# Ku70 depletion for 7 days in human TREx-293 cells with conditional Ku70 knockout

These TREx-293 cells (derived from HEK293) lack endogenous Ku70 and depend on a doxycycline-inducible Ku70-HA transgene. After 7 days without doxycycline, shortly before the cells begin to detach and die, adherent cells were compared with the same clone kept on doxycycline. Ku70 and Ku80 form the Ku heterodimer, best known for starting non-homologous end-joining DNA repair and for roles at telomeres. In this study, however, the death of Ku-depleted cells was not linked to telomere shortening or to unrepaired DNA breaks.

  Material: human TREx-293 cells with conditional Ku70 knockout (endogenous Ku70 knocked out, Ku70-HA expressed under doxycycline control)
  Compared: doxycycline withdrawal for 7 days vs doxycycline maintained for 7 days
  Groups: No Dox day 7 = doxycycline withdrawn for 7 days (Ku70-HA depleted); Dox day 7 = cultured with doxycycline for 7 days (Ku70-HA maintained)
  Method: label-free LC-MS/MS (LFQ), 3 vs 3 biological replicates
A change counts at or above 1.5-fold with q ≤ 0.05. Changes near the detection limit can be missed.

Of 5063 proteins tested, 1 was higher and 8 lower in “No Dox day 7” than in “Dox day 7”.

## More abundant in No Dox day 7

| gene | protein id | protein | fold change | same direction in |
| --- | --- | --- | --- | --- |
| EIF5 | P55010 | Eukaryotic translation initiation factor 5 | 1.5-fold | 3/3 |

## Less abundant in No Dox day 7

| gene | protein id | name | fold change | same direction in |
| --- | --- | --- | --- | --- |
| GIPC2 | Q8TF65 | PDZ domain-containing protein GIPC2 | 13-fold | 2/2 |
| GOLPH3L | Q9H4A5 | Golgi phosphoprotein 3-like | 9.7-fold | 3/3 |
| XRCC5 | P13010 | X-ray repair cross-complementing protein 5 | 8-fold | 3/3 |
| TMEM14C | Q9P0S9 | Transmembrane protein 14C | 7.8-fold | 2/2 |
| XRCC6 | P12956 | X-ray repair cross-complementing protein 6 | 7.3-fold | 3/3 |
| PIGU | Q9H490 | GPI-anchor transamidase component PIGU | 3.9-fold | 3/3 |
| EIF3B | P55884 | Eukaryotic translation initiation factor 3 subunit B | 2.5-fold | 3/3 |
| LARS1 | Q9P2J5 | Leucine--tRNA ligase, cytoplasmic | 2-fold | 3/3 |

Ku70 and Ku80 are the strongly reduced Ku subunits, and EIF3B and the cytoplasmic leucyl-tRNA synthetase LARS1 point to effects on translation. GIPC2, GOLPH3L and TMEM14C show large decreases, but label-free fold changes can be inflated when a protein falls below detection and missing values are imputed. GOLPH3L is also unusually high in the day-7 control. Only the control cells receive doxycycline, which can affect mitochondrial translation, so not every difference need stem from Ku loss.